== Cytosolic brain proteins of 18-month-old male mice with human APOE3 (1 to 206 of 3308) ==

Male knock-in mice expressing human APOE3 instead of mouse Apoe were aged to 18 months, perfused with saline, and one brain hemisphere was separated into soluble cytosol and a membrane pellet. APOE3 is the common, risk-neutral human isoform. Heavy water labelling was used so that protein turnover could be measured alongside abundance.

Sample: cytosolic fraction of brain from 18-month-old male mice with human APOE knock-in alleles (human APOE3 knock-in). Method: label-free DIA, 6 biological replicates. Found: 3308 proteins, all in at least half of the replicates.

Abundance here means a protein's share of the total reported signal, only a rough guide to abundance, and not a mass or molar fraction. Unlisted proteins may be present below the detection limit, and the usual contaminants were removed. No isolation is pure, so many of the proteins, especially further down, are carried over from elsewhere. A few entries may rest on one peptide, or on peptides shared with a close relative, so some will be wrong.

Tubulin beta-4A chain (Tubb4a): 4.5%, annotated in: cytoplasm and cytoskeleton; Tubulin alpha-1C chain (Tuba1c): 3.2%, annotated in: cytoplasm and cytoskeleton; Glyceraldehyde-3-phosphate dehydrogenase (Gapdh): 3.1%, annotated in: cytoplasm and cytosol; Tubulin beta-3 chain (Tubb3): 2.8%, annotated in: cytoplasm and cytoskeleton; Creatine kinase B-type (Ckb): 1.6%, annotated in: cytoplasm and cytosol; Malate dehydrogenase, cytoplasmic (Mdh1): 1.6%, annotated in: cytoplasm and cytosol; Dihydropyrimidinase-related protein 2 (Dpysl2): 1%, annotated in: cytoplasm and cytosol; Tubulin alpha-4A chain (Tuba4a): 1%, annotated in: cytoplasm and cytoskeleton; Pyruvate kinase PKM (Pkm): 0.96%, annotated in: cytoplasm and nucleus; Fructose-bisphosphate aldolase A (Aldoa): 0.9%, annotated in: cytoplasm and myofibril; L-lactate dehydrogenase B chain (Ldhb): 0.83%, annotated in: cytoplasm and mitochondrion; Elongation factor 1-alpha 1 (Eef1a1): 0.8%, annotated in: cytoplasm and nucleus; Tubulin beta-2A chain (Tubb2a): 0.78%, annotated in: cytoplasm and cytoskeleton; Tubulin beta-5 chain (Tubb5): 0.77%, annotated in: cytoplasm and cytoskeleton; 14-3-3 protein epsilon (Ywhae): 0.74%, annotated in: nucleus and cytoplasm; Actin, cytoplasmic 1 (Actb): 0.74%, found in 3 of 6, annotated in: cytoplasm and cytoskeleton; 14-3-3 protein zeta/delta (Ywhaz): 0.73%, annotated in: cytoplasm and melanosome; Phosphatidylethanolamine-binding protein 1 (Pebp1): 0.71%, annotated in: cytoplasm; Alpha-enolase (Eno1): 0.69%, annotated in: cytoplasm and cell membrane; Aspartate aminotransferase, cytoplasmic (Got1): 0.68%, annotated in: cytoplasm; Actin, cytoplasmic 2 (Actg1): 0.61%, found in 3 of 6, annotated in: cytoplasm and cytoskeleton; Heat shock cognate 71 kDa protein (Hspa8): 0.6%, annotated in: cytoplasm and melanosome.
Heat shock protein HSP 90-alpha (Hsp90aa1): 0.53%, annotated in: nucleus and cytoplasm; Malate dehydrogenase, mitochondrial (Mdh2): 0.52%, annotated in: mitochondrion; Beta-synuclein (Sncb): 0.5%, annotated in: cytoplasm; Tubulin beta-4B chain (Tubb4b): 0.48%, annotated in: cytoplasm and cytoskeleton; Triosephosphate isomerase (Tpi1): 0.46%, annotated in: cytoplasm; Phosphoglycerate kinase 1 (Pgk1): 0.45%, annotated in: cytoplasm and cytosol; Rho GDP-dissociation inhibitor 1 (Arhgdia): 0.45%, annotated in: cytoplasm; Fructose-bisphosphate aldolase C (Aldoc): 0.44%; Tubulin beta-6 chain (Tubb6): 0.44%, annotated in: cytoplasm and cytoskeleton; Peptidyl-prolyl cis-trans isomerase A (Ppia): 0.43%, annotated in: cytoplasm and secreted; Gamma-enolase (Eno2): 0.42%, annotated in: cytoplasm and cell membrane; Superoxide dismutase [Cu-Zn] (Sod1): 0.4%, annotated in: cytoplasm and nucleus; Sodium/potassium-transporting ATPase subunit alpha-3 (Atp1a3): 0.38%, annotated in: cell membrane; Heat shock protein HSP 90-beta (Hsp90ab1): 0.37%, annotated in: cytoplasm and melanosome; Nucleoside diphosphate kinase A (Nme1): 0.37%, annotated in: cytoplasm and nucleus; Glutamine synthetase (Glul): 0.36%, annotated in: cytoplasm and cytosol; Alpha-synuclein (Snca): 0.34%, annotated in: cytoplasm and membrane; Clathrin heavy chain 1 (Cltc): 0.32%, annotated in: cytoplasmic vesicle membrane and membrane; Profilin-2 (Pfn2): 0.31%, annotated in: cytoplasm and cytoskeleton; Peroxiredoxin-2 (Prdx2): 0.31%, annotated in: cytoplasm; Calmodulin-1 (Calm1): 0.31%, annotated in: cytoplasm and cytoskeleton; Rab GDP dissociation inhibitor alpha (Gdi1): 0.31%, annotated in: cytoplasm and Golgi.
Calretinin (Calb2): 0.3%, annotated in: synapse and cell projection; Phosphoglycerate mutase 1 (Pgam1): 0.3%; Phosphatidylethanolamine-binding protein 2 (Pbp2): 0.28%, annotated in: cytoplasm; Ras-related protein Rab-3A (Rab3a): 0.28%, annotated in: cytoplasm and cytosol; Protein phosphatase 3 catalytic subunit alpha (Ppp3ca): 0.27%, annotated in: cytoplasm and cell membrane; Albumin (Alb): 0.27%, annotated in: secreted; Peroxiredoxin-6 (Prdx6): 0.27%, annotated in: cytoplasm and lysosome; Adenylate kinase isoenzyme 1 (Ak1): 0.26%, annotated in: cytoplasm; Cytosolic acyl coenzyme A thioester hydrolase (Acot7): 0.25%, annotated in: cytoplasm and cytosol; Aspartate aminotransferase, mitochondrial (Got2): 0.25%, annotated in: mitochondrion and cell membrane; Aconitate hydratase, mitochondrial (Aco2): 0.25%, annotated in: mitochondrion; Synapsin-1 (Syn1): 0.24%, annotated in: synapse and Golgi; Adenosine 5'-monophosphoramidase HINT1 (Hint1): 0.24%, annotated in: cytoplasm and nucleus; Platelet-activating factor acetylhydrolase IB subunit alpha2 (Pafah1b2): 0.23%, annotated in: cytoplasm; Dynamin-1 (Dnm1): 0.23%, annotated in: cell membrane and membrane; Dihydropyrimidinase-related protein 1 (Crmp1): 0.22%, annotated in: cytoplasm and cytoskeleton; Peroxiredoxin-5, mitochondrial (Prdx5): 0.22%, annotated in: mitochondrion and cytoplasm; Carbonic anhydrase 2 (Ca2): 0.22%, annotated in: cytoplasm and cell membrane; Peptidyl-prolyl cis-trans isomerase FKBP1A (Fkbp1a): 0.22%, annotated in: cytoplasm and cytosol; Ubiquitin carboxyl-terminal hydrolase isozyme L1 (Uchl1): 0.21%, annotated in: cytoplasm and endoplasmic reticulum; Myelin basic protein (Mbp): 0.21%, annotated in: myelin membrane and cytoplasm; L-lactate dehydrogenase A chain (Ldha): 0.21%, annotated in: cytoplasm.
Glutathione S-transferase P 1 (Gstp1): 0.2%, annotated in: cytoplasm and mitochondrion; Ubiquitin-conjugating enzyme E2 N (Ube2n): 0.2%, annotated in: nucleus and cytoplasm; Cofilin-1 (Cfl1): 0.2%, annotated in: nucleus and cytoplasm; Synapsin-2 (Syn2): 0.2%, annotated in: synapse; Ubiquitin-like modifier-activating enzyme 1 (Uba1): 0.2%, annotated in: cytoplasm and mitochondrion; Glucose-6-phosphate isomerase (Gpi): 0.2%, annotated in: cytoplasm and secreted; ADP-ribosylation factor 3 (Arf3): 0.2%, annotated in: Golgi and cytoplasm; Dihydropyrimidinase-related protein 3 (Dpysl3): 0.19%, annotated in: cytoplasm and cell projection; Heat shock 70 kDa protein 1-like (Hspa1l): 0.19%; Visinin-like protein 1 (Vsnl1): 0.19%; Peroxiredoxin-1 (Prdx1): 0.19%, annotated in: cytoplasm; 14-3-3 protein gamma (Ywhag): 0.18%, annotated in: cytoplasm and cytosol; 4-aminobutyrate aminotransferase, mitochondrial (Abat): 0.18%, annotated in: mitochondrion; Microtubule-associated protein tau (Mapt): 0.18%, annotated in: cytoplasm and cytosol; Parvalbumin alpha (Pvalb): 0.18%; V-type proton ATPase subunit B, brain isoform (Atp6v1b2): 0.18%, annotated in: apical cell membrane and melanosome; Elongation factor 1-alpha 2 (Eef1a2): 0.17%, annotated in: endoplasmic reticulum; Glutathione S-transferase Mu 1 (Gstm1): 0.17%, annotated in: cytoplasm; Isocitrate dehydrogenase [NAD] subunit alpha, mitochondrial (Idh3a): 0.16%, annotated in: mitochondrion; V-type proton ATPase catalytic subunit A (Atp6v1a): 0.16%, annotated in: cytoplasm and cytosol; WD repeat-containing protein 1 (Wdr1): 0.16%, annotated in: cytoplasm and cytoskeleton; Glycogen phosphorylase, brain form (Pygb): 0.16%.
Synaptophysin (Syp): 0.15%, annotated in: cytoplasmic vesicle and secretory vesicle; Neuron-specific calcium-binding protein hippocalcin (Hpca): 0.15%, annotated in: cytoplasm and cytosol; Syntaxin-binding protein 1 (Stxbp1): 0.15%, annotated in: cytoplasm and cytosol; Sodium/potassium-transporting ATPase subunit alpha-2 (Atp1a2): 0.15%, annotated in: membrane and cell membrane; Polyubiquitin-B (Ubb): 0.14%, annotated in: cytoplasm and nucleus; 10 kDa heat shock protein, mitochondrial (Hspe1): 0.14%, annotated in: mitochondrion; Microtubule-associated protein 1A (Map1a): 0.14%, annotated in: cytoplasm and cytoskeleton; Citrate synthase, mitochondrial (Cs): 0.14%, annotated in: mitochondrion; Guanine deaminase (Gda): 0.14%; Superoxide dismutase [Mn], mitochondrial (Sod2): 0.14%, annotated in: mitochondrion; Pyridoxal kinase (Pdxk): 0.13%, annotated in: cytoplasm and cytosol; Synaptogyrin-3 (Syngr3): 0.13%, annotated in: cytoplasmic vesicle and secretory vesicle; Dihydropteridine reductase (Qdpr): 0.13%; Phytanoyl-CoA hydroxylase-interacting protein-like (Phyhipl): 0.13%; 2-iminobutanoate/2-iminopropanoate deaminase (Rida): 0.13%, annotated in: cytoplasm and nucleus; Profilin-1 (Pfn1): 0.13%, annotated in: cytoplasm and cytoskeleton; Parkinson disease protein 7 homolog (Park7): 0.12%, annotated in: cell membrane and cytoplasm; ATP-dependent 6-phosphofructokinase, muscle type (Pfkm): 0.12%, annotated in: cytoplasm and cell projection; AP-2 complex subunit mu (Ap2m1): 0.12%, annotated in: cell membrane and membrane; Eukaryotic initiation factor 4A-I (Eif4a1): 0.12%, annotated in: cytoplasm and perinuclear region; Lactoylglutathione lyase (Glo1): 0.12%; Beta-actin-like protein 2 (Actbl2): 0.12%, annotated in: cytoplasm and cytoskeleton.
Tubulin polymerization-promoting protein (Tppp): 0.12%, annotated in: Golgi and cytoplasm; Fatty acid-binding protein, heart (Fabp3): 0.12%, annotated in: cytoplasm; Ubiquitin thioesterase OTUB1 (Otub1): 0.11%, annotated in: cytoplasm; Calcium/calmodulin-dependent protein kinase type II subunit alpha (Camk2a): 0.11%, annotated in: cytoplasm and synapse; Ras-related C3 botulinum toxin substrate 1 (Rac1): 0.11%, annotated in: cell membrane and melanosome; Annexin A5 (Anxa5): 0.11%; Inositol monophosphatase 1 (Impa1): 0.11%, annotated in: cytoplasm; Vesicle-fusing ATPase (Nsf): 0.11%, annotated in: cytoplasm; Glutamate dehydrogenase 1, mitochondrial (Glud1): 0.11%, annotated in: mitochondrion and endoplasmic reticulum; Reticulon-3 (Rtn3): 0.11%, annotated in: endoplasmic reticulum and Golgi; 60 kDa heat shock protein, mitochondrial (Hspd1): 0.11%, annotated in: mitochondrion; Transketolase (Tkt): 0.11%; Neurochondrin (Ncdn): 0.11%, annotated in: cytoplasm and cytosol; ATP-dependent 6-phosphofructokinase, platelet type (Pfkp): 0.11%, annotated in: cytoplasm; Cullin-associated NEDD8-dissociated protein 1 (Cand1): 0.11%, annotated in: cytoplasm and nucleus; Chronophin (Pdxp): 0.11%, annotated in: cytoplasm and cytosol; Fatty acid-binding protein 5 (Fabp5): 0.11%, annotated in: cytoplasm and nucleus; Microtubule-associated protein 2 (Map2): 0.11%, annotated in: cytoplasm and cytoskeleton; Ketimine reductase mu-crystallin (Crym): 0.11%, annotated in: cytoplasm; Microtubule-associated protein 6 (Map6): 0.11%, annotated in: cytoplasm and cytoskeleton; Serine/threonine-protein phosphatase 2A 65 kDa regulatory subunit A alpha isoform (Ppp2r1a): 0.11%, annotated in: cytoplasm and nucleus; Sodium/potassium-transporting ATPase subunit beta-1 (Atp1b1): 0.1%, annotated in: cell membrane and apical cell membrane.
14-3-3 protein theta (Ywhaq): 0.1%, annotated in: cytoplasm; Transitional endoplasmic reticulum ATPase (Vcp): 0.098%, annotated in: cytoplasm and cytosol; Large ribosomal subunit protein uL11 (Rpl12): 0.097%, annotated in: cytoplasm; UMP-CMP kinase (Cmpk1): 0.097%, annotated in: nucleus and cytoplasm; Clathrin coat assembly protein AP180 (Snap91): 0.096%, annotated in: cell membrane and membrane; Fascin (Fscn1): 0.096%, annotated in: cytoplasm and cytosol; Rab GDP dissociation inhibitor beta (Gdi2): 0.095%, annotated in: cytoplasm and membrane; Actin, aortic smooth muscle (Acta2): 0.094%, found in 3 of 6, annotated in: cytoplasm and cytoskeleton; Contactin-1 (Cntn1): 0.094%, annotated in: cell membrane; Amphiphysin (Amph): 0.092%, annotated in: cytoplasmic vesicle and secretory vesicle; Fumarate hydratase, mitochondrial (Fh): 0.091%, annotated in: mitochondrion and cytoplasm; Serine/threonine-protein kinase PAK 1 (Pak1): 0.091%, annotated in: cytoplasm and cell junction; Brevican core protein (Bcan): 0.09%, annotated in: secreted and extracellular space; Endophilin-A1 (Sh3gl2): 0.09%, annotated in: cytoplasm and membrane; Guanine nucleotide-binding protein G(o) subunit alpha (Gnao1): 0.09%, annotated in: cell membrane and membrane; Neurofilament light polypeptide (Nefl): 0.089%, annotated in: cell projection and axon; Large ribosomal subunit protein uL15 (Rpl27a): 0.088%, annotated in: cytoplasm; Thy-1 membrane glycoprotein (Thy1): 0.088%, annotated in: cell membrane; Actin-related protein 2/3 complex subunit 4 (Arpc4): 0.088%, annotated in: cytoplasm and cytoskeleton; Isocitrate dehydrogenase [NADP], mitochondrial (Idh2): 0.087%, annotated in: mitochondrion; Microtubule-associated protein 1 light chain 3 alpha (Map1lc3a): 0.086%, annotated in: endomembrane system and cytoplasmic vesicle; Adaptin ear-binding coat-associated protein 1 (Necap1): 0.086%, annotated in: cytoplasmic vesicle and clathrin-coated vesicle membrane.
Ubiquitin carboxyl-terminal hydrolase 15 (Usp15): 0.086%, annotated in: cytoplasm and nucleus; Stress-induced-phosphoprotein 1 (Stip1): 0.086%, annotated in: cytoplasm and nucleus; Myelin proteolipid protein (Plp1): 0.085%, annotated in: cell membrane and myelin membrane; Complexin-1 (Cplx1): 0.084%, annotated in: cytoplasm and cytosol; Isoaspartyl peptidase/L-asparaginase (Asrgl1): 0.084%, annotated in: cytoplasm; Dynamin-1-like protein (Dnm1l): 0.084%, annotated in: cytoplasm and cytosol; CYFIP-related Rac1 interactor B (Cyrib): 0.083%, annotated in: membrane and mitochondrion; Ubiquitin-conjugating enzyme E2 variant 2 (Ube2v2): 0.082%; Glycerol-3-phosphate phosphatase (Pgp): 0.081%; Heat shock 70 kDa protein 4 (Hspa4): 0.081%, annotated in: cytoplasm; Phosphoserine aminotransferase (Psat1): 0.081%; Endoplasmin (Hsp90b1): 0.08%, annotated in: endoplasmic reticulum and sarcoplasmic reticulum lumen; Elongation factor 2 (Eef2): 0.079%, annotated in: cytoplasm and nucleus; Glycerol-3-phosphate dehydrogenase [NAD(+)], cytoplasmic (Gpd1): 0.079%, annotated in: cytoplasm; 14-3-3 protein beta/alpha (Ywhab): 0.079%, annotated in: cytoplasm and melanosome; D-3-phosphoglycerate dehydrogenase (Phgdh): 0.079%; F-actin-capping protein subunit alpha-2 (Capza2): 0.079%; Protein NDRG2 (Ndrg2): 0.077%, annotated in: cytoplasm and perinuclear region; Actin-related protein 2/3 complex subunit 1A (Arpc1a): 0.077%, annotated in: cytoplasm and cytoskeleton; AP-2 complex subunit alpha-1 (Ap2a1): 0.077%, annotated in: cell membrane and membrane; Thioredoxin (Txn): 0.076%, annotated in: nucleus and cytoplasm; Heat shock 70 kDa protein 4L (Hspa4l): 0.076%, annotated in: cytoplasm and nucleus.
Sodium/potassium-transporting ATPase subunit alpha-1 (Atp1a1): 0.075%, annotated in: cell membrane and basolateral cell membrane; Calbindin (Calb1): 0.075%; Heat shock 70 kDa protein 12A (Hspa12a): 0.075%, annotated in: cytoplasm and nucleus; Creatine kinase U-type, mitochondrial (Ckmt1): 0.074%, annotated in: mitochondrion; AP-2 complex subunit beta (Ap2b1): 0.072%, annotated in: cell membrane and membrane; AP-2 complex subunit alpha-2 (Ap2a2): 0.072%, annotated in: cell membrane and membrane; Acyl-CoA-binding protein (Dbi): 0.071%, annotated in: endoplasmic reticulum and Golgi; Aldo-keto reductase family 1 member B1 (Akr1b1): 0.07%, annotated in: cytoplasm; Serine/threonine-protein phosphatase 2A catalytic subunit alpha isoform (Ppp2ca): 0.07%, annotated in: cytoplasm and nucleus; Stathmin (Stmn1): 0.069%, annotated in: cytoplasm and cytoskeleton; Cell adhesion molecule 3 (Cadm3): 0.069%, annotated in: cell membrane and cell junction; LIM and SH3 domain protein 1 (Lasp1): 0.069%, annotated in: cytoplasm and cell cortex; Small ribosomal subunit protein eS7 (Rps7): 0.069%, annotated in: cytoplasm and cytoskeleton; Alpha-1-antitrypsin 1-4 (Serpina1d): 0.069%, annotated in: secreted; Large ribosomal subunit protein eL13 (Rpl13): 0.069%, annotated in: cytoplasm; Reticulon-4 (Rtn4): 0.068%, annotated in: endoplasmic reticulum and cell membrane; Small ribosomal subunit protein eS25 (Rps25): 0.068%, annotated in: cytoplasm; Ras-related protein Rab-14 (Rab14): 0.068%, annotated in: recycling endosome and early endosome membrane; Proteasome subunit beta type-1 (Psmb1): 0.067%, annotated in: cytoplasm and nucleus; Versican core protein (Vcan): 0.067%, annotated in: secreted and extracellular space; Large ribosomal subunit protein eL22 (Rpl22): 0.067%, annotated in: cytoplasm; Puromycin-sensitive aminopeptidase (Npepps): 0.067%, annotated in: cytoplasm and cytosol.
Band 4.1-like protein 1 (Epb41l1): 0.067%, annotated in: cytoplasm and cytoskeleton; Cytochrome c, somatic (Cycs): 0.067%, annotated in: mitochondrion; Calreticulin (Calr): 0.066%, annotated in: endoplasmic reticulum and cytoplasm; Carbonyl reductase [NADPH] 1 (Cbr1): 0.066%, annotated in: cytoplasm; Septin-7 (Septin7): 0.066%, annotated in: cytoplasm and chromosome; Pyruvate dehydrogenase E1 component subunit alpha, somatic form, mitochondrial (Pdha1): 0.066%, annotated in: mitochondrion; Elongation factor 1-gamma (Eef1g): 0.066%; Cytoplasmic dynein 1 heavy chain 1 (Dync1h1): 0.065%, annotated in: cytoplasm and cytoskeleton.

Tubulins, GAPDH and glycolytic enzymes dominate, with synaptic proteins such as alpha- and beta-synuclein and interneuron calretinin also present. Hemoglobin beta and alpha rank among the top proteins, so residual blood contributes noticeably to this fraction despite perfusion.